Regenerated femoral callus versus contralateral bone in non-diabetic rats at 21 days

Non-diabetic LundMetS rats had a critical-sized femoral defect bridged with a polycaprolactone scaffold. Three weeks after surgery, the regenerating tissue with the scaffold was compared with intact bone from the opposite femur of the same animals. Proteins were extracted from the powdered tissue as acid-soluble and acid-insoluble fractions and measured together.

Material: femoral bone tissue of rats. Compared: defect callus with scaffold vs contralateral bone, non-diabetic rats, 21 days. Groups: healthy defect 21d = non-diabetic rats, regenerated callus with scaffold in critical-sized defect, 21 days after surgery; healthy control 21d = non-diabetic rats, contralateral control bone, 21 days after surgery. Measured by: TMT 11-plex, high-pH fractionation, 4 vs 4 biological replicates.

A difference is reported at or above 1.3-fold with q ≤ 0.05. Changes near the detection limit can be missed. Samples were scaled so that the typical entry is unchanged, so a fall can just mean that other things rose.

Of 3869 proteins tested, 199 were higher and 305 lower in “healthy defect 21d” than in “healthy control 21d”.

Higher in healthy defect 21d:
Ing4: 3.2×, 4/4 agree, q=0.003; Myl4: 3×, 4/4 agree, q=0.005; Ccdc184: 2.9×, 4/4 agree, q=0.004; Pi16: 2.7×, 4/4 agree, q=0.009; Mmp3: 2.6×, 4/4 agree, q=0.01; Mycbp2: 2.6×, 4/4 agree, q=0.006; ENSRNOG00000070109: 2.6×, 4/4 agree, q=0.02; Gpnmb: 2.6×, 4/4 agree, q=0.003; Fbln2: 2.5×, 4/4 agree, q=0.01; Csrp2: 2.5×, 4/4 agree, q=0.005; Cobl: 2.4×, 2/2 agree, q=0.05; Ripor2/Ftl1: 2.4×, 4/4 agree, q=0.004; Pla2g2d: 2.4×, 4/4 agree, q=0.004; Mt3: 2.4×, 4/4 agree, q=0.03; Uchl1: 2.4×, 4/4 agree, q=0.005; Tppp3: 2.3×, 4/4 agree, q=0.03; Serpina3k: 2.3×, 4/4 agree, q=0.004.
Col14a1: 2.3×, 4/4 agree, q=0.02; Crabp2: 2.3×, 4/4 agree, q=0.006; ENSRNOG00000064930: 2.3×, 4/4 agree, q=0.007; Ccn3: 2.2×, 4/4 agree, q=0.008; Arg1: 2.2×, 4/4 agree, q=0.03; A0A8I6A583: 2.2×, 4/4 agree, q=0.01; Ces1c: 2.1×, 4/4 agree, q=0.007; Serpina3l: 2.1×, 4/4 agree, q=0.005; ENSRNOG00000070832: 2.1×, 4/4 agree, q=0.009; Col5a3: 2.1×, 4/4 agree, q=0.006; Gpx7: 2×, 4/4 agree, q=0.006; Med16: 2×, 4/4 agree, q=0.03; Alb: 2×, 4/4 agree, q=0.005; Vps35l: 2×, 4/4 agree, q=0.006; Fth1-ps5: 2×, 4/4 agree, q=0.007; Nes: 2×, 4/4 agree, q=0.006; Afm: 2×, 4/4 agree, q=0.006.
Parp3: 2×, 4/4 agree, q=0.006; Ssc5d: 2×, 4/4 agree, q=0.01; Tagln: 1.9×, 4/4 agree, q=0.008; Prrc1: 1.9×, 4/4 agree, q=0.007; Bag2: 1.9×, 4/4 agree, q=0.01; Ckap4: 1.9×, 4/4 agree, q=0.02; Fbln1: 1.9×, 4/4 agree, q=0.009; Thy1: 1.9×, 4/4 agree, q=0.03; Tubb6: 1.9×, 4/4 agree, q=0.008; ENSRNOG00000070810: 1.9×, 4/4 agree, q=0.009; Nfix: 1.9×, 4/4 agree, q=0.02; Fkbp10: 1.9×, 4/4 agree, q=0.01; S100a10: 1.9×, 4/4 agree, q=0.006; Fscn1: 1.9×, 4/4 agree, q=0.01; Fn1: 1.9×, 4/4 agree, q=0.02; Fkbp9: 1.9×, 4/4 agree, q=0.02; Chd6: 1.8×, 4/4 agree, q=0.03.
Map1: 1.8×, 4/4 agree, q=0.006; Gpr162: 1.8×, 4/4 agree, q=0.02; Dpysl3: 1.8×, 4/4 agree, q=0.01; Marcks: 1.8×, 4/4 agree, q=0.03; A0A8I6AA60: 1.8×, 4/4 agree, q=0.01; A0A8I5Y6S4: 1.8×, 4/4 agree, q=0.007; Lima1: 1.8×, 4/4 agree, q=0.03; Fam114a1: 1.8×, 4/4 agree, q=0.02; Dbn1: 1.8×, 4/4 agree, q=0.04; Serpina6: 1.8×, 4/4 agree, q=0.01; Tubb2a: 1.8×, 4/4 agree, q=0.008; Lgals1: 1.8×, 4/4 agree, q=0.008; Podxl: 1.8×, 4/4 agree, q=0.03; Igg-2a: 1.8×, 4/4 agree, q=0.009; Agt: 1.8×, 4/4 agree, q=0.01; Cfi: 1.8×, 4/4 agree, q=0.01; Nfib: 1.8×, 4/4 agree, q=0.01.
Ikbip: 1.8×, 4/4 agree, q=0.01; Arfgap3: 1.8×, 4/4 agree, q=0.006; Plod3: 1.8×, 4/4 agree, q=0.04; Ablim1: 1.8×, 4/4 agree, q=0.05; Dab2: 1.7×, 4/4 agree, q=0.008; Lgals3: 1.7×, 4/4 agree, q=0.007; Lrpap1: 1.7×, 4/4 agree, q=0.03; Tsc22d1: 1.7×, 4/4 agree, q=0.04; Rrbp1: 1.7×, 4/4 agree, q=0.01; F12: 1.7×, 4/4 agree, q=0.008; Anxa5: 1.7×, 4/4 agree, q=0.02; Ahnak2: 1.7×, 4/4 agree, q=0.02; Serpinb8: 1.7×, 4/4 agree, q=0.01; Map4: 1.7×, 4/4 agree, q=0.02; Chmp5: 1.7×, 4/4 agree, q=0.02; Mnda: 1.7×, 4/4 agree, q=0.01; Plin2: 1.7×, 4/4 agree, q=0.02.
LOC297568: 1.7×, 4/4 agree, q=0.02; Anxa4: 1.7×, 4/4 agree, q=0.02; Cndp2: 1.7×, 4/4 agree, q=0.02; Manf: 1.6×, 4/4 agree, q=0.04; Arfip1: 1.6×, 4/4 agree, q=0.02; Col18a1: 1.6×, 4/4 agree, q=0.01; Atox1: 1.6×, 4/4 agree, q=0.009; Cald1: 1.6×, 4/4 agree, q=0.01; Azgp1: 1.6×, 4/4 agree, q=0.009; Fhl2: 1.6×, 4/4 agree, q=0.03; Akr1b8: 1.6×, 4/4 agree, q=0.02; Ogfr: 1.6×, 4/4 agree, q=0.04; Pacsin3: 1.6×, 4/4 agree, q=0.02; Mmp19: 1.6×, 4/4 agree, q=0.02; Acta2/Actg2: 1.6×, 4/4 agree, q=0.02; Serping1: 1.6×, 4/4 agree, q=0.02; Capg: 1.6×, 4/4 agree, q=0.01.
Pglyrp2: 1.6×, 4/4 agree, q=0.04; Fetub: 1.6×, 4/4 agree, q=0.02; Atp6v1g1: 1.6×, 4/4 agree, q=0.01; Anxa2: 1.6×, 4/4 agree, q=0.02; Ahnak: 1.6×, 4/4 agree, q=0.01; Kng1l1: 1.6×, 4/4 agree, q=0.01; Nid1: 1.6×, 4/4 agree, q=0.01; P01836 (Ig kappa chain C region, A allele): 1.6×, 4/4 agree, q=0.01; Igh-1a: 1.6×, 4/4 agree, q=0.02; Gmppb: 1.6×, 4/4 agree, q=0.03; ENSRNOG00000063707: 1.6×, 4/4 agree, q=0.01; Palld: 1.6×, 4/4 agree, q=0.03; Lxn: 1.6×, 4/4 agree, q=0.03; Rbms1: 1.6×, 4/4 agree, q=0.03; A1i3: 1.6×, 4/4 agree, q=0.04; Dclk1: 1.6×, 4/4 agree, q=0.04; Arl3: 1.5×, 4/4 agree, q=0.01.
Abi3bp: 1.5×, 4/4 agree, q=0.04; Col15a1: 1.5×, 4/4 agree, q=0.02; Ncam1: 1.5×, 4/4 agree, q=0.02; Hrgl1: 1.5×, 4/4 agree, q=0.03; Ankrd2: 1.5×, 4/4 agree, q=0.02; Smpdl3a: 1.5×, 4/4 agree, q=0.02; H2afy2: 1.5×, 4/4 agree, q=0.02; Ada: 1.5×, 4/4 agree, q=0.01; Spag9: 1.5×, 4/4 agree, q=0.04; Serpina3m: 1.5×, 4/4 agree, q=0.01; Npepl1: 1.5×, 4/4 agree, q=0.02; Ecm1: 1.5×, 4/4 agree, q=0.04; Hspa1b/Hspa1a: 1.5×, 4/4 agree, q=0.04; Map1a: 1.5×, 4/4 agree, q=0.03; Kng1: 1.5×, 4/4 agree, q=0.02; Comt: 1.5×, 4/4 agree, q=0.03; Glb1: 1.5×, 4/4 agree, q=0.04.
Ctsa: 1.5×, 4/4 agree, q=0.03; Cttn: 1.5×, 4/4 agree, q=0.02; Pea15: 1.5×, 4/4 agree, q=0.03; Pecam1: 1.5×, 4/4 agree, q=0.02; Cavin1: 1.5×, 4/4 agree, q=0.04; Pdlim4: 1.5×, 4/4 agree, q=0.02; Erc1: 1.5×, 4/4 agree, q=0.02; Serpinf2: 1.5×, 4/4 agree, q=0.01; Hpx: 1.5×, 4/4 agree, q=0.04; Col4a2: 1.5×, 4/4 agree, q=0.03; Sorbs3: 1.5×, 4/4 agree, q=0.03; Ctsc: 1.5×, 4/4 agree, q=0.04; Snx9: 1.5×, 4/4 agree, q=0.03; Ppic: 1.4×, 4/4 agree, q=0.03; Dtd1: 1.4×, 4/4 agree, q=0.04; Adipoq: 1.4×, 4/4 agree, q=0.04; Hdlbp: 1.4×, 4/4 agree, q=0.03.
Cnn1: 1.4×, 4/4 agree, q=0.04; Vim: 1.4×, 4/4 agree, q=0.04; Ctsd: 1.4×, 4/4 agree, q=0.03; P3h1: 1.4×, 4/4 agree, q=0.02; Flnc: 1.4×, 4/4 agree, q=0.03; Cuta: 1.4×, 4/4 agree, q=0.05; Ube3c: 1.4×, 4/4 agree, q=0.04; Idh1: 1.4×, 4/4 agree, q=0.03; P20759 (Ig gamma-1 chain C region): 1.4×, 4/4 agree, q=0.03; Cstb: 1.4×, 4/4 agree, q=0.03; S100a4: 1.4×, 4/4 agree, q=0.03; Septin8: 1.4×, 4/4 agree, q=0.03; Ddah2: 1.4×, 4/4 agree, q=0.05; Galm: 1.4×, 4/4 agree, q=0.02; Gorasp2: 1.4×, 4/4 agree, q=0.03; Dync1li2: 1.4×, 4/4 agree, q=0.02; Pdk4: 1.4×, 4/4 agree, q=0.05.
Trip10: 1.4×, 4/4 agree, q=0.03; P3h4: 1.4×, 4/4 agree, q=0.04; Mvp: 1.4×, 4/4 agree, q=0.03; Lamp1: 1.4×, 4/4 agree, q=0.03; Hrg: 1.4×, 4/4 agree, q=0.04; P20767 (Ig lambda-2 chain C region): 1.4×, 4/4 agree, q=0.05; Septin2: 1.4×, 4/4 agree, q=0.05; Gstm2: 1.4×, 4/4 agree, q=0.04; Itih3: 1.4×, 4/4 agree, q=0.03; Gc: 1.4×, 4/4 agree, q=0.04; Sh3glb2: 1.4×, 4/4 agree, q=0.04; Glud1: 1.4×, 4/4 agree, q=0.02; Mug6: 1.4×, 4/4 agree, q=0.05; Hnrnph2: 1.4×, 4/4 agree, q=0.03; Upp1: 1.4×, 4/4 agree, q=0.04; Arfgap1: 1.4×, 4/4 agree, q=0.04; Czib: 1.4×, 4/4 agree, q=0.04.
Rtca: 1.4×, 4/4 agree, q=0.02; Erlec1: 1.4×, 4/4 agree, q=0.04; Lrrc59: 1.4×, 4/4 agree, q=0.03; Plin3: 1.4×, 4/4 agree, q=0.03; Septin7: 1.4×, 4/4 agree, q=0.03; Actr1b: 1.4×, 4/4 agree, q=0.05; Gng12: 1.4×, 4/4 agree, q=0.03; Dync1i2: 1.3×, 4/4 agree, q=0.03; Cyb5r1: 1.3×, 4/4 agree, q=0.04; Ckb: 1.3×, 4/4 agree, q=0.04; Dctn2: 1.3×, 4/4 agree, q=0.05; Csrp1: 1.3×, 4/4 agree, q=0.05.

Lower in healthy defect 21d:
Nxn: 5.5×, 2/2 agree, q=0.04; Angel2: 5.3×, 2/2 agree, q=0.05; S100a9: 4.8×, 4/4 agree, q=0.004; Elp2: 4.3×, 2/2 agree, q=0.05; A0A8I6GM99: 4.3×, 3/3 agree, q=0.02; Cxcl14: 4×, 4/4 agree, q=0.02; Fat3: 3.9×, 2/2 agree, q=0.03; Np4: 3.9×, 4/4 agree, q=0.004; Retnlg: 3.9×, 4/4 agree, q=0.004; Dspp: 3.9×, 4/4 agree, q=0.01; Iffo1: 3.8×, 4/4 agree, q=0.007; Ccdc194: 3.7×, 2/2 agree, q=0.05; Scg3: 3.7×, 4/4 agree, q=0.03; Camp: 3.6×, 4/4 agree, q=0.004.
S100a8: 3.5×, 4/4 agree, q=0.003; Defa: 3.5×, 4/4 agree, q=0.005; Pcsk9: 3.5×, 4/4 agree, q=0.02; Ahsp: 3.5×, 4/4 agree, q=0.005; Rnase2: 3.4×, 4/4 agree, q=0.02; Tmcc2: 3.4×, 4/4 agree, q=0.04; Napsa: 3.2×, 4/4 agree, q=0.007; Omd: 3.2×, 4/4 agree, q=0.005; Ptgs1: 3.2×, 2/2 agree, q=0.03; Mcpt10: 3.1×, 4/4 agree, q=0.003; Dmp1: 3×, 4/4 agree, q=0.01; Nbl1: 3×, 4/4 agree, q=0.01; Grem1: 3×, 4/4 agree, q=0.03; Lect2: 3×, 4/4 agree, q=0.01.
Bod1l1: 3×, 4/4 agree, q=0.003; Ctsg: 2.9×, 4/4 agree, q=0.003; Q9Z1F1 (Neutrophil antibiotic peptide NP-3B): 2.9×, 4/4 agree, q=0.009; Rgs18: 2.9×, 2/2 agree, q=0.02; Thsd7a: 2.9×, 4/4 agree, q=0.004; Ahsg: 2.9×, 4/4 agree, q=0.01; Ptn: 2.8×, 4/4 agree, q=0.02; Rac2: 2.7×, 4/4 agree, q=0.02; Serpinb1b: 2.7×, 4/4 agree, q=0.005; Mcpt8: 2.7×, 4/4 agree, q=0.007; Arhgap26: 2.7×, 4/4 agree, q=0.03; Prg2: 2.7×, 4/4 agree, q=0.006; Chga: 2.7×, 4/4 agree, q=0.03; Mdk: 2.6×, 4/4 agree, q=0.02.
Pros1: 2.6×, 4/4 agree, q=0.01; Ear1l1: 2.6×, 4/4 agree, q=0.02; Pglyrp1: 2.6×, 2/2 agree, q=0.05; Siae: 2.6×, 4/4 agree, q=0.008; Ear1: 2.6×, 4/4 agree, q=0.02; Ube2c: 2.6×, 4/4 agree, q=0.004; Kazald1: 2.6×, 4/4 agree, q=0.008; Eif2ak1: 2.5×, 2/2 agree, q=0.04; Ceacam1: 2.5×, 4/4 agree, q=0.004; Spock2: 2.5×, 4/4 agree, q=0.02; Acap1: 2.5×, 4/4 agree, q=0.02; Sost: 2.5×, 4/4 agree, q=0.03; Ppbp: 2.5×, 4/4 agree, q=0.01; Vtn: 2.5×, 4/4 agree, q=0.007.
Sirt5: 2.5×, 4/4 agree, q=0.03; H2ac25: 2.5×, 4/4 agree, q=0.01; O55006 (Protein RoBo-1): 2.5×, 4/4 agree, q=0.009; Spp2: 2.4×, 4/4 agree, q=0.007; Hmbs: 2.4×, 4/4 agree, q=0.005; Mpo: 2.4×, 4/4 agree, q=0.006; Col11a2: 2.4×, 4/4 agree, q=0.009; Serpinb10: 2.4×, 4/4 agree, q=0.005; Chad: 2.4×, 4/4 agree, q=0.007; F10: 2.4×, 4/4 agree, q=0.01; Habp2: 2.3×, 4/4 agree, q=0.01; Ngp: 2.3×, 4/4 agree, q=0.01; F7: 2.3×, 4/4 agree, q=0.01; Btnl10: 2.3×, 4/4 agree, q=0.01.
Bmp3: 2.3×, 4/4 agree, q=0.009; Proc: 2.3×, 4/4 agree, q=0.02; Prpf40b: 2.3×, 4/4 agree, q=0.03; Mepe: 2.3×, 4/4 agree, q=0.03; Mgp: 2.3×, 4/4 agree, q=0.02; Rasgrp2: 2.3×, 4/4 agree, q=0.01; Lsr: 2.3×, 4/4 agree, q=0.04; Sulf1: 2.3×, 4/4 agree, q=0.02; Pla2g2a: 2.3×, 4/4 agree, q=0.04; F9: 2.3×, 4/4 agree, q=0.01; Mmrn1: 2.3×, 4/4 agree, q=0.003; Baz1b: 2.3×, 4/4 agree, q=0.01; Apon: 2.3×, 4/4 agree, q=0.04; Mgst1: 2.3×, 4/4 agree, q=0.02.
Serpinb1a: 2.3×, 4/4 agree, q=0.009; Pf4: 2.3×, 4/4 agree, q=0.03; Lrrc40: 2.3×, 4/4 agree, q=0.03; Herc1: 2.3×, 4/4 agree, q=0.009; H2ac18: 2.3×, 4/4 agree, q=0.03; Cpe: 2.2×, 4/4 agree, q=0.006; F2: 2.2×, 4/4 agree, q=0.008; Proz: 2.2×, 4/4 agree, q=0.01; Chgb: 2.2×, 4/4 agree, q=0.03; Scgb1c1: 2.2×, 4/4 agree, q=0.03; Prg3: 2.2×, 4/4 agree, q=0.009; Best3: 2.2×, 4/4 agree, q=0.05; Alox15: 2.2×, 4/4 agree, q=0.01; Mtx2: 2.2×, 4/4 agree, q=0.04.
Ibsp: 2.2×, 4/4 agree, q=0.04; Apcs: 2.2×, 4/4 agree, q=0.01; Fgfr1: 2.2×, 4/4 agree, q=0.03; Sulf2: 2.2×, 4/4 agree, q=0.02; Wdr37: 2.2×, 4/4 agree, q=0.03; Cd177: 2.2×, 4/4 agree, q=0.01; Col11a1: 2.1×, 4/4 agree, q=0.01; Pam: 2.1×, 4/4 agree, q=0.03; Aurkb: 2.1×, 4/4 agree, q=0.007; LOC686349: 2.1×, 4/4 agree, q=0.02; Igf1: 2.1×, 4/4 agree, q=0.02; Ldlrap1: 2.1×, 4/4 agree, q=0.03; Fcn2: 2.1×, 4/4 agree, q=0.006; Tpsab1: 2.1×, 4/4 agree, q=0.04.
Eif2ak3: 2.1×, 4/4 agree, q=0.005; Chi3l1: 2×, 4/4 agree, q=0.01; Frzb: 2×, 4/4 agree, q=0.03; Col4a3: 2×, 4/4 agree, q=0.04; Hemgn: 2×, 4/4 agree, q=0.01; Commd2: 2×, 4/4 agree, q=0.03; LOC100912012: 2×, 4/4 agree, q=0.005; Gca: 2×, 4/4 agree, q=0.03; App: 2×, 4/4 agree, q=0.008; Rarres1: 2×, 4/4 agree, q=0.02; Clec11a: 2×, 4/4 agree, q=0.007; Lyz1/Lyz2: 2×, 4/4 agree, q=0.006; Slit3: 2×, 4/4 agree, q=0.008; Hist3h2bb: 2×, 4/4 agree, q=0.03.
Sparcl1: 2×, 4/4 agree, q=0.04; Mcm3: 2×, 4/4 agree, q=0.005; Mmp9: 2×, 4/4 agree, q=0.03; Mcm4: 2×, 4/4 agree, q=0.008; Top2a: 2×, 4/4 agree, q=0.007; Pdgfd: 2×, 4/4 agree, q=0.007; Pola2: 2×, 4/4 agree, q=0.01; Col5a2: 2×, 4/4 agree, q=0.01; Ca1: 2×, 4/4 agree, q=0.01; Cma1: 2×, 4/4 agree, q=0.04; Epx: 1.9×, 4/4 agree, q=0.02; Myoc: 1.9×, 4/4 agree, q=0.006; Sparc: 1.9×, 4/4 agree, q=0.01; Rp1: 1.9×, 4/4 agree, q=0.04.
Apoc2: 1.9×, 4/4 agree, q=0.03; Ceacam4: 1.9×, 4/4 agree, q=0.008; Pcsk6: 1.9×, 4/4 agree, q=0.02; F5: 1.9×, 4/4 agree, q=0.007; Col2a1: 1.9×, 4/4 agree, q=0.01; Kif4a: 1.9×, 4/4 agree, q=0.01; Fgl2: 1.9×, 4/4 agree, q=0.009; Dok3: 1.9×, 4/4 agree, q=0.02; Dut: 1.9×, 4/4 agree, q=0.007; Rnase17: 1.9×, 4/4 agree, q=0.03; Col24a1: 1.9×, 4/4 agree, q=0.006; Mcpt1: 1.9×, 4/4 agree, q=0.03; Pla2g5: 1.9×, 4/4 agree, q=0.01; Ass1: 1.9×, 4/4 agree, q=0.01.
Tgfb2: 1.9×, 4/4 agree, q=0.01; Gp1ba: 1.9×, 4/4 agree, q=0.02; Cdh1: 1.9×, 4/4 agree, q=0.03; Pcna: 1.9×, 4/4 agree, q=0.007; Rrm1: 1.9×, 4/4 agree, q=0.02; Itm2b: 1.9×, 4/4 agree, q=0.01; Rnaseh2a: 1.9×, 4/4 agree, q=0.01; Lrg1: 1.9×, 4/4 agree, q=0.01; Col7a1: 1.9×, 4/4 agree, q=0.03; Clasp1: 1.9×, 4/4 agree, q=0.02; A0A8I6AI13: 1.9×, 4/4 agree, q=0.02; Hist2h3c2: 1.9×, 4/4 agree, q=0.02; Alad: 1.9×, 4/4 agree, q=0.007; Bmp1: 1.8×, 4/4 agree, q=0.04.
A0A8J8XL70: 1.8×, 4/4 agree, q=0.009; C9: 1.8×, 4/4 agree, q=0.01; Coro1a: 1.8×, 4/4 agree, q=0.006; Uros: 1.8×, 4/4 agree, q=0.02; Dnajc9: 1.8×, 4/4 agree, q=0.02; Tpmt: 1.8×, 4/4 agree, q=0.02; Itgb3: 1.8×, 4/4 agree, q=0.008; Lta4h: 1.8×, 4/4 agree, q=0.01; Skap2: 1.8×, 4/4 agree, q=0.03; Add2: 1.8×, 4/4 agree, q=0.009; Olfml3: 1.8×, 4/4 agree, q=0.009; Thbs1: 1.8×, 4/4 agree, q=0.007; Rrm2: 1.8×, 4/4 agree, q=0.02; Timp3: 1.8×, 4/4 agree, q=0.02.
Anxa3: 1.8×, 4/4 agree, q=0.008; Gas6: 1.8×, 4/4 agree, q=0.03; Hbb: 1.8×, 4/4 agree, q=0.02; Slit2: 1.8×, 4/4 agree, q=0.04; Mcm6: 1.8×, 4/4 agree, q=0.02; Mmp2: 1.8×, 4/4 agree, q=0.007; Uhrf1: 1.8×, 4/4 agree, q=0.01; Mki67: 1.8×, 4/4 agree, q=0.03; Cpa3: 1.8×, 4/4 agree, q=0.02; Mmp8: 1.8×, 4/4 agree, q=0.03; Sema3d: 1.8×, 4/4 agree, q=0.03; Tgfb1: 1.8×, 4/4 agree, q=0.02; Gp5: 1.8×, 4/4 agree, q=0.04; Nucb1: 1.8×, 4/4 agree, q=0.01.
Lbr: 1.8×, 4/4 agree, q=0.05; Ca2: 1.8×, 4/4 agree, q=0.01; Elane: 1.8×, 4/4 agree, q=0.01; Mup5: 1.8×, 4/4 agree, q=0.01; Aplp2: 1.7×, 4/4 agree, q=0.009; Epb42: 1.7×, 4/4 agree, q=0.008; Hba1: 1.7×, 4/4 agree, q=0.02; Ecm2: 1.7×, 4/4 agree, q=0.009; Rarres2: 1.7×, 4/4 agree, q=0.02; Pygl: 1.7×, 4/4 agree, q=0.01; Tubb1: 1.7×, 4/4 agree, q=0.01; Inpp5b: 1.7×, 4/4 agree, q=0.02; Colec12: 1.7×, 4/4 agree, q=0.01; Tubgcp2: 1.7×, 4/4 agree, q=0.03.
Cpz: 1.7×, 4/4 agree, q=0.008; Dhfr: 1.7×, 4/4 agree, q=0.01; Inhba: 1.7×, 4/4 agree, q=0.04; Q00715 (Histone H2B type 1): 1.7×, 4/4 agree, q=0.04; Dnase1l3: 1.7×, 4/4 agree, q=0.05; Pkd1l3: 1.7×, 4/4 agree, q=0.03; Timp2: 1.7×, 4/4 agree, q=0.02; Itga2b: 1.7×, 4/4 agree, q=0.01; Ikzf1: 1.7×, 4/4 agree, q=0.04; Col5a1: 1.7×, 4/4 agree, q=0.02; Ltbp3: 1.7×, 4/4 agree, q=0.05; Prkar2b: 1.7×, 4/4 agree, q=0.03; Bin2: 1.7×, 4/4 agree, q=0.008; Asns: 1.7×, 4/4 agree, q=0.009.
Alox12: 1.7×, 4/4 agree, q=0.04; Crocc: 1.7×, 4/4 agree, q=0.01; Crabp1: 1.7×, 4/4 agree, q=0.02; Arhgdib: 1.6×, 4/4 agree, q=0.04; Loxl2: 1.6×, 4/4 agree, q=0.009; Vcam1: 1.6×, 4/4 agree, q=0.04; Ubr4: 1.6×, 4/4 agree, q=0.01; Smc4: 1.6×, 4/4 agree, q=0.02; Htra1: 1.6×, 4/4 agree, q=0.01; Dpp4: 1.6×, 4/4 agree, q=0.02; Rpa1: 1.6×, 4/4 agree, q=0.01; Rpia: 1.6×, 4/4 agree, q=0.009; Fech: 1.6×, 4/4 agree, q=0.008; H4c2: 1.6×, 4/4 agree, q=0.03.
Plcg2: 1.6×, 4/4 agree, q=0.04; Ssrp1: 1.6×, 4/4 agree, q=0.03; Smc2: 1.6×, 4/4 agree, q=0.01; Cd163: 1.6×, 4/4 agree, q=0.03; Spta1: 1.6×, 4/4 agree, q=0.04; Mcm7: 1.6×, 4/4 agree, q=0.02; Urod: 1.6×, 4/4 agree, q=0.007; Loxl4: 1.6×, 4/4 agree, q=0.01; Matn3: 1.6×, 4/4 agree, q=0.04; Cc2d1a: 1.6×, 4/4 agree, q=0.04; Piezo2: 1.6×, 4/4 agree, q=0.04; Rnaset2: 1.6×, 4/4 agree, q=0.01; Cd248: 1.6×, 4/4 agree, q=0.02; Mcm5: 1.6×, 4/4 agree, q=0.02.
Ppox: 1.6×, 4/4 agree, q=0.01; Ruvbl1: 1.6×, 4/4 agree, q=0.01; Cthrc1: 1.6×, 4/4 agree, q=0.009; Mcm2: 1.6×, 4/4 agree, q=0.03; Phgdh: 1.6×, 4/4 agree, q=0.03; Nasp: 1.6×, 4/4 agree, q=0.01; Rfc4: 1.6×, 4/4 agree, q=0.02; Gabarapl2: 1.6×, 4/4 agree, q=0.03; Serpind1: 1.6×, 4/4 agree, q=0.05; Ank1: 1.5×, 4/4 agree, q=0.02; Loxl3: 1.5×, 4/4 agree, q=0.01; Srpx: 1.5×, 4/4 agree, q=0.02; Cbx5: 1.5×, 4/4 agree, q=0.04; Matn1: 1.5×, 4/4 agree, q=0.02.
Vrk1: 1.5×, 4/4 agree, q=0.03; Asrgl1: 1.5×, 4/4 agree, q=0.04; Plbd1: 1.5×, 4/4 agree, q=0.04; Rbbp4: 1.5×, 4/4 agree, q=0.04; Tln1: 1.5×, 4/4 agree, q=0.03; Srsf6: 1.5×, 4/4 agree, q=0.01; Cpox: 1.5×, 4/4 agree, q=0.02; Pklr: 1.5×, 4/4 agree, q=0.03; Lgals5: 1.5×, 4/4 agree, q=0.02; Ube2o: 1.5×, 4/4 agree, q=0.02; Hmox1: 1.5×, 4/4 agree, q=0.03; Ccdc80: 1.5×, 4/4 agree, q=0.03; Spr: 1.5×, 4/4 agree, q=0.03; Prdx2: 1.5×, 4/4 agree, q=0.03.
Tkt: 1.5×, 4/4 agree, q=0.04; Pnkp: 1.5×, 4/4 agree, q=0.03; Srrm2: 1.5×, 4/4 agree, q=0.03; Wbp2: 1.5×, 4/4 agree, q=0.02; Top1: 1.5×, 4/4 agree, q=0.05; Ogt: 1.4×, 4/4 agree, q=0.05; Parp1: 1.4×, 4/4 agree, q=0.03; Pdgfrl: 1.4×, 4/4 agree, q=0.04; Ube2e2: 1.4×, 4/4 agree, q=0.03; Hp: 1.4×, 4/4 agree, q=0.03; Anp32e: 1.4×, 4/4 agree, q=0.05; Uchl5: 1.4×, 4/4 agree, q=0.04; Ezr: 1.4×, 4/4 agree, q=0.03; Luc7l2: 1.4×, 4/4 agree, q=0.03.
Sun2: 1.4×, 4/4 agree, q=0.05; Rcc2: 1.4×, 4/4 agree, q=0.04; Epb41: 1.4×, 4/4 agree, q=0.04; Acss1: 1.4×, 4/4 agree, q=0.04; Abi1: 1.4×, 4/4 agree, q=0.04; Nmral1: 1.4×, 4/4 agree, q=0.05; C1qa: 1.4×, 4/4 agree, q=0.03; Gspt1: 1.3×, 4/4 agree, q=0.03; Ddx21: 1.3×, 4/4 agree, q=0.04; Nt5c3a: 1.3×, 4/4 agree, q=0.04; Minpp1: 1.3×, 4/4 agree, q=0.04.

Proteins lower in the callus include neutrophil granule components (S100-A8, S100-A9, defensin alpha 4, cathelicidin, myeloperoxidase), eosinophil proteins, the erythroid Ahsp, and the mature bone and osteocyte matrix proteins Dmp1, Dspp and osteomodulin. Proteins higher in the callus include fibronectin, collagens XIV and V, fibulin-2, stromelysin-1 and Pi16, which together suggest a fibrous repair matrix. The contralateral sample is intact bone with its marrow, so much of the decrease reflects tissue composition rather than regulation.